== Candicine ==

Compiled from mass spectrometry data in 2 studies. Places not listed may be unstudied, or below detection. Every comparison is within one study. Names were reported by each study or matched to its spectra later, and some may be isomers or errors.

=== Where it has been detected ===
mother bulb (Corydalis yanhusuo)  1 study
son bulb (Corydalis yanhusuo)  1 study
fruit (Eriobotrya japonica)  1 study

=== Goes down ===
son bulbs of field-grown Corydalis yanhusuo; maturity period vs expansion period: 1.8x (n=3)

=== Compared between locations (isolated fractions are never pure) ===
Corydalis yanhusuo; son bulb vs mother bulb, expansion period: 2.5x higher (n=3)